Proteins in the hypothalamus of wild-type mice fed a casein-based diet [1-317 of 1905]

Hypothalamus was dissected from wild-type mice kept on a casein-based diet and analysed by label-free shotgun proteomics after urea lysis and trypsin digestion. The casein diet is the control diet in a study testing whether soy-based feeding alters the brain proteome of a fragile X syndrome mouse model.

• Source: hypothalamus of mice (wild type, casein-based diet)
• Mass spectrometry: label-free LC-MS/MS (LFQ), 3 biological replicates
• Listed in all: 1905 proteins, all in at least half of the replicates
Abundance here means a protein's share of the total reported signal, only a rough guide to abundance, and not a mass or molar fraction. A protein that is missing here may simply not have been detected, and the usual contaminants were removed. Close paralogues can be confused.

| Rank | Gene | Accession | Amount (ppm) |
| --- | --- | --- | --- |
| 1 | Tuba1b | P05213 | 29000 |
| 2 | Tubb4b | P68372 | 26000 |
| 3 | Actg1 | P63260 | 24000 |
| 4 | Gapdh | P16858 | 19000 |
| 5 | Atp1a2 | Q6PIE5 | 19000 |
| 6 | Atp1a3 | Q6PIC6 | 14000 |
| 7 | Dpysl2 | O08553 | 14000 |
| 8 | Atp5f1b | P56480 | 13000 |
| 9 | Aldoa | P05064 | 13000 |
| 10 | Hspa8 | P63017 | 13000 |
| 11 | Pkm | P52480 | 12000 |
| 12 | Ckb | Q04447 | 11000 |
| 13 | Cltc | Q68FD5 | 11000 |
| 14 | Atp5f1a | Q03265 | 10000 |
| 15 | Sptan1 | P16546 | 9500 |
| 16 | Mbp | P04370 | 9300 |
| 17 | Tubb2a | Q7TMM9 | 9000 |
| 18 | Stxbp1 | O08599 | 8700 |
| 19 | Plp1 | P60202 | 8000 |
| 20 | Eno1 | P17182 | 8000 |
| 21 | Mdh2 | P08249 | 7900 |
| 22 | Cnp | P16330 | 7700 |
| 23 | Sptbn1 | Q62261 | 7600 |
| 24 | Slc25a4 | P48962 | 6600 |
| 25 | Ywhaz | P63101 | 6300 |
| 26 | Tpi1 | P17751 | 5800 |
| 27 | Hsp90ab1 | P11499 | 5800 |
| 28 | Aco2 | Q99KI0 | 5700 |
| 29 | Eno2 | P17183 | 5700 |
| 30 | Ywhae | P62259 | 5600 |
| 31 | Syn1 | O88935 | 5600 |
| 32 | Gnb1 | P62874 | 5200 |
| 33 | Tubb3 | Q9ERD7 | 5200 |
| 34 | Mdh1 | P14152 | 5100 |
| 35 | Basp1 | Q91XV3 | 5000 |
| 36 | Glul | P15105 | 4900 |
| 37 | Crmp1 | P97427 | 4800 |
| 38 | Pgk1 | P09411 | 4800 |
| 39 | Hk1 | P17710 | 4700 |
| 40 | Glud1 | P26443 | 4700 |
| 41 | Ppia | P17742 | 4600 |
| 42 | Eef1a1 | P10126 | 4600 |
| 43 | Uchl1 | Q9R0P9 | 4600 |
| 44 | Abat | P61922 | 4600 |
| 45 | Gdi1 | P50396 | 4500 |
| 46 | Got2 | P05202 | 4400 |
| 47 | Gpi | P06745 | 4400 |
| 48 | Atp1b1 | P14094 | 4200 |
| 49 | Gfap | P03995 | 4100 |
| 50 | H2bc4/H2bc18/H2bc9/… | Q6ZWY9 | 4000 |
| 51 | Atp6v1a | P50516 | 4000 |
| 52 | Got1 | P05201 | 4000 |
| 53 | Nsf | P46460 | 3800 |
| 54 | Map2 | P20357 | 3800 |
| 55 | Ncam1 | P13595 | 3800 |
| 56 | Dnm1 | P39053 | 3800 |
| 57 | Gnao1 | P18872 | 3700 |
| 58 | Slc1a2 | P43006 | 3700 |
| 59 | H4c1 | P62806 | 3400 |
| 60 | Vdac1 | Q60932 | 3400 |
| 61 | Hsp90aa1 | P07901 | 3400 |
| 62 | Pgam1 | Q9DBJ1 | 3300 |
| 63 | Hspd1 | P63038 | 3300 |
| 64 | Aldoc | P05063 | 3200 |
| 65 | Dync1h1 | Q9JHU4 | 3200 |
| 66 | Syn2 | Q64332 | 3200 |
| 67 | Nefm | P08553 | 3100 |
| 68 | Pebp1 | P70296 | 3000 |
| 69 | Stx1b | P61264 | 3000 |
| 70 | Nefl | P08551 | 2900 |
| 71 | Ckmt1 | P30275 | 2800 |
| 72 | Camk2b | P28652 | 2700 |
| 73 | Cs | Q9CZU6 | 2700 |
| 74 | Ldhb | P16125 | 2600 |
| 75 | Ywhag | P61982 | 2600 |
| 76 | Tkt | P40142 | 2600 |
| 77 | Ina | P46660 | 2500 |
| 78 | Snap25 | P60879 | 2500 |
| 79 | Ldha | P06151 | 2500 |
| 80 | Atp6v1b2 | P62814 | 2500 |
| 81 | Uqcrc1 | Q9CZ13 | 2500 |
| 82 | Idh3a | Q9D6R2 | 2400 |
| 83 | Cfl1 | P18760 | 2400 |
| 84 | Mapt | P10637 | 2400 |
| 85 | Uqcrc2 | Q9DB77 | 2300 |
| 86 | Map6 | Q7TSJ2 | 2300 |
| 87 | Gap43 | P06837 | 2300 |
| 88 | Slc1a3 | P56564 | 2300 |
| 89 | Uba1 | Q02053 | 2200 |
| 90 | Pygb | Q8CI94 | 2200 |
| 91 | Ap2a1 | P17426 | 2200 |
| 92 | Map1b | P14873 | 2200 |
| 93 | Dpysl5 | Q9EQF6 | 2100 |
| 94 | Ndufs1 | Q91VD9 | 2100 |
| 95 | Ap2b1 | Q9DBG3 | 2100 |
| 96 | Slc25a12 | Q8BH59 | 2100 |
| 97 | Sod1 | P08228 | 2100 |
| 98 | H2ac20/Hist2h2aa1 | Q64523 | 2100 |
| 99 | Tuba4a | P68368 | 2000 |
| 100 | Slc6a11 | P31650 | 2000 |
| 101 | Gstm1 | P10649 | 2000 |
| 102 | Ndrg2 | Q9QYG0 | 2000 |
| 103 | Vdac2 | Q60930 | 2000 |
| 104 | Vcp | Q01853 | 2000 |
| 105 | Ank2 | Q8C8R3 | 1900 |
| 106 | Pdha1 | P35486 | 1900 |
| 107 | Map1a | Q9QYR6 | 1900 |
| 108 | Atp1b2 | P14231 | 1900 |
| 109 | Atp5po | Q9DB20 | 1900 |
| 110 | Mtco2 | P00405 | 1900 |
| 111 | Ywhaq | P68254 | 1800 |
| 112 | Gnb2 | P62880 | 1800 |
| 113 | Ywhab | Q9CQV8 | 1800 |
| 114 | Arf1 | P84078 | 1800 |
| 115 | Slc25a3 | Q8VEM8 | 1800 |
| 116 | Tubb4a | Q9D6F9 | 1700 |
| 117 | Ywhah | P68510 | 1700 |
| 118 | Ppp2r1a | Q76MZ3 | 1700 |
| 119 | Pcsk1n | Q9QXV0 | 1700 |
| 120 | Gnai2 | P08752 | 1700 |
| 121 | Cntn1 | P12960 | 1700 |
| 122 | Atp1a1 | Q8VDN2 | 1700 |
| 123 | Nme1 | P15532 | 1700 |
| 124 | Prdx5 | P99029 | 1600 |
| 125 | Eef1a2 | P62631 | 1600 |
| 126 | Thy1 | P01831 | 1600 |
| 127 | Pfkm | P47857 | 1600 |
| 128 | Epb41l3 | Q9WV92 | 1600 |
| 129 | Tuba1a | P68369 | 1600 |
| 130 | Cox5a | P12787 | 1600 |
| 131 | Prdx2 | Q61171 | 1600 |
| 132 | Atp5f1c | Q91VR2 | 1500 |
| 133 | Tubb5 | P99024 | 1500 |
| 134 | Pacsin1 | Q61644 | 1500 |
| 135 | Scg2 | Q03517 | 1500 |
| 136 | Septin7 | O55131 | 1500 |
| 137 | Atp6v0a1 | Q9Z1G4 | 1500 |
| 138 | Hspa4 | Q61316 | 1500 |
| 139 | Cd81 | P35762 | 1500 |
| 140 | Atp5pd | Q9DCX2 | 1500 |
| 141 | Snca | O55042 | 1500 |
| 142 | Sdha | Q8K2B3 | 1500 |
| 143 | Gstp1/Gstp2 | P19157 | 1400 |
| 144 | Cox4i1 | P19783 | 1400 |
| 145 | Prdx6 | O08709 | 1400 |
| 146 | Aldh5a1 | Q8BWF0 | 1400 |
| 147 | Actc1/Acta1 | P68033 | 1400 |
| 148 | Pdhb | Q9D051 | 1400 |
| 149 | Sucla2 | Q9Z2I9 | 1400 |
| 150 | Dpysl3 | Q62188 | 1400 |
| 151 | Wdr1 | O88342 | 1400 |
| 152 | Camk2a | P11798 | 1400 |
| 153 | Prdx1 | P35700 | 1400 |
| 154 | Acat1 | Q8QZT1 | 1400 |
| 155 | Dbi | P31786 | 1300 |
| 156 | Gad2 | P48320 | 1300 |
| 157 | Alb | P07724 | 1300 |
| 158 | Ca2 | P00920 | 1300 |
| 159 | Vamp2 | P63044 | 1300 |
| 160 | Hnrnpa2b1 | O88569 | 1300 |
| 161 | Tnr | Q8BYI9 | 1300 |
| 162 | Tppp | Q7TQD2 | 1300 |
| 163 | Snap91 | Q61548 | 1300 |
| 164 | Dlat | Q8BMF4 | 1300 |
| 165 | Rab3a | P63011 | 1300 |
| 166 | Septin5 | Q9Z2Q6 | 1200 |
| 167 | Slc4a4 | O88343 | 1200 |
| 168 | Syt1 | P46096 | 1200 |
| 169 | Dld | O08749 | 1200 |
| 170 | Fasn | P19096 | 1200 |
| 171 | Vim | P20152 | 1200 |
| 172 | Hspe1 | Q64433 | 1200 |
| 173 | Ap2m1 | P84091 | 1200 |
| 174 | Immt | Q8CAQ8 | 1200 |
| 175 | Fh | P97807 | 1200 |
| 176 | Hnrnpk | P61979 | 1200 |
| 177 | Idh3g | P70404 | 1200 |
| 178 | Mog | Q61885 | 1100 |
| 179 | Atp2b2 | Q9R0K7 | 1100 |
| 180 | Cycs | P62897 | 1100 |
| 181 | Vat1l | Q80TB8 | 1100 |
| 182 | Arhgdia | Q99PT1 | 1100 |
| 183 | Ndufv1 | Q91YT0 | 1100 |
| 184 | Cand1 | Q6ZQ38 | 1100 |
| 185 | Pdia3 | P27773 | 1100 |
| 186 | Sv2a | Q9JIS5 | 1100 |
| 187 | Mapk1 | P63085 | 1100 |
| 188 | Ahcyl1 | Q80SW1 | 1100 |
| 189 | Tufm | Q8BFR5 | 1100 |
| 190 | Synj1 | Q8CHC4 | 1100 |
| 191 | Nfasc | Q810U3 | 1100 |
| 192 | Hspa5 | P20029 | 1100 |
| 193 | Acot7 | Q91V12 | 1100 |
| 194 | Pura | P42669 | 1100 |
| 195 | Vsnl1 | P62761 | 1000 |
| 196 | Slc12a5 | Q91V14 | 1000 |
| 197 | Calb2 | Q08331 | 1000 |
| 198 | Ppp3ca | P63328 | 1000 |
| 199 | Rtn1 | Q8K0T0 | 1000 |
| 200 | Hspa9 | P38647 | 1000 |
| 201 | Ap2a2 | P17427 | 1000 |
| 202 | Gpm6a | P35802 | 1000 |
| 203 | H3c2/H3-3a/H3c1/… | P84228 | 1000 |
| 204 | Sirt2 | Q8VDQ8 | 1000 |
| 205 | Pdxk | Q8K183 | 1000 |
| 206 | Park7 | Q99LX0 | 1000 |
| 207 | Slc25a5 | P51881 | 1000 |
| 208 | Pgm1 | Q9D0F9 | 980 |
| 209 | Napb | P28663 | 980 |
| 210 | Sh3gl2 | Q62420 | 960 |
| 211 | Eef2 | P58252 | 960 |
| 212 | Sncb | Q91ZZ3 | 960 |
| 213 | Igsf8 | Q8R366 | 950 |
| 214 | Atp5pb | Q9CQQ7 | 950 |
| 215 | Dnm1l | Q8K1M6 | 950 |
| 216 | Ncdn | Q9Z0E0 | 950 |
| 217 | Sod2 | P09671 | 950 |
| 218 | Cyc1 | Q9D0M3 | 940 |
| 219 | Vdac3 | Q60931 | 940 |
| 220 | Cct3 | P80318 | 930 |
| 221 | Stip1 | Q60864 | 930 |
| 222 | Gdi2 | Q61598 | 930 |
| 223 | Gda | Q9R111 | 920 |
| 224 | Npepps | Q11011 | 920 |
| 225 | Slc3a2 | P10852 | 900 |
| 226 | Dynll2 | Q9D0M5 | 900 |
| 227 | Cadm3 | Q99N28 | 890 |
| 228 | Gpd2 | Q64521 | 890 |
| 229 | Gng2 | P63213 | 890 |
| 230 | Hnrnpa3 | Q8BG05 | 870 |
| 231 | Fscn1 | Q61553 | 870 |
| 232 | Vat1 | Q62465 | 850 |
| 233 | Ogdh | Q60597 | 850 |
| 234 | Lsamp | Q8BLK3 | 840 |
| 235 | Cend1 | Q9JKC6 | 840 |
| 236 | Hbb-b1/Hbb-b2 | P02088 | 840 |
| 237 | Bcan | Q61361 | 840 |
| 238 | Atp6v0d1 | P51863 | 840 |
| 239 | Cldn11 | Q60771 | 820 |
| 240 | Atp6v1h | Q8BVE3 | 810 |
| 241 | Cadps | Q80TJ1 | 800 |
| 242 | Hint1 | P70349 | 800 |
| 243 | Syp | Q62277 | 780 |
| 244 | Qdpr | Q8BVI4 | 780 |
| 245 | Atp6v1c1 | Q9Z1G3 | 770 |
| 246 | Mif | P34884 | 760 |
| 247 | Ndufa9 | Q9DC69 | 750 |
| 248 | Hsph1 | Q61699 | 750 |
| 249 | Ppp2cb | P62715 | 750 |
| 250 | Calm3/Calm2/Calm1 | P0DP28 | 740 |
| 251 | Hspa12a | Q8K0U4 | 740 |
| 252 | Cct8 | P42932 | 730 |
| 253 | Tagln3 | Q9R1Q8 | 730 |
| 254 | Pfkp | Q9WUA3 | 730 |
| 255 | Septin3 | Q9Z1S5 | 720 |
| 256 | Nefh | P19246 | 720 |
| 257 | Uqcrfs1 | Q9CR68 | 720 |
| 258 | Rac1 | P63001 | 710 |
| 259 | Myh10 | Q61879 | 710 |
| 260 | Calr | P14211 | 710 |
| 261 | Suclg1 | Q9WUM5 | 710 |
| 262 | Hspa4l | P48722 | 700 |
| 263 | Pfn1 | P62962 | 700 |
| 264 | Bin1 | O08539 | 700 |
| 265 | Cox6b1 | P56391 | 700 |
| 266 | Rtn3 | Q9ES97 | 680 |
| 267 | Cct2 | P80314 | 680 |
| 268 | Usp5 | P56399 | 680 |
| 269 | Rhoa | Q9QUI0 | 680 |
| 270 | Pc | Q05920 | 680 |
| 271 | Pcbp1 | P60335 | 680 |
| 272 | Rab1a | P62821 | 670 |
| 273 | Canx | P35564 | 670 |
| 274 | Cct5 | P80316 | 670 |
| 275 | Dpysl4 | O35098 | 660 |
| 276 | Aldh2 | P47738 | 660 |
| 277 | Ndufa10 | Q99LC3 | 660 |
| 278 | Septin6 | Q9R1T4 | 660 |
| 279 | Rab2a | P53994 | 650 |
| 280 | Gatd3 | Q9D172 | 650 |
| 281 | Ran | P62827 | 640 |
| 282 | Hadha | Q8BMS1 | 640 |
| 283 | Add1 | Q9QYC0 | 640 |
| 284 | Hsp90b1 | P08113 | 640 |
| 285 | Acly | Q91V92 | 630 |
| 286 | Myo5a | Q99104 | 630 |
| 287 | Tcp1 | P11983 | 630 |
| 288 | Scrn1 | Q9CZC8 | 630 |
| 289 | Cct6a | P80317 | 630 |
| 290 | Rab6a | P35279 | 620 |
| 291 | Hnrnpu | Q8VEK3 | 620 |
| 292 | Ppp1cb | P62141 | 620 |
| 293 | Dpp6 | Q9Z218 | 620 |
| 294 | Fkbp1a | P26883 | 620 |
| 295 | Cap1 | P40124 | 620 |
| 296 | Otub1 | Q7TQI3 | 610 |
| 297 | Hba | P01942 | 610 |
| 298 | Ndufa4 | Q62425 | 610 |
| 299 | Uqcrh | P99028 | 610 |
| 300 | Tomm70 | Q9CZW5 | 610 |
| 301 | Cct7 | P80313 | 610 |
| 302 | Ndufs2 | Q91WD5 | 600 |
| 303 | Dnajc5 | P60904 | 600 |
| 304 | Phb1 | P67778 | 600 |
| 305 | Rtn4 | Q99P72 | 600 |
| 306 | Akr1b1 | P45376 | 600 |
| 307 | Slc32a1 | O35633 | 600 |
| 308 | Clta | O08585 | 600 |
| 309 | Atp2a2 | O55143 | 600 |
| 310 | Cbr1 | P48758 | 590 |
| 311 | Ddah1 | Q9CWS0 | 590 |
| 312 | Slc25a11 | Q9CR62 | 590 |
| 313 | Amph | Q7TQF7 | 590 |
| 314 | Cct4 | P80315 | 590 |
| 315 | Cox5b | P19536 | 580 |
| 316 | Map2k1 | P31938 | 580 |
| 317 | Csrp1 | P97315 | 580 |

The most abundant proteins are cytoskeletal (tubulins, actin, spectrins), glycolytic enzymes, Na+/K+-ATPase subunits and mitochondrial ATP synthase, as expected for brain tissue. Myelin proteins such as myelin basic protein, PLP1 and CNP rank high, reflecting white matter within the dissected region, and GFAP and glutamine synthetase mark astrocytes.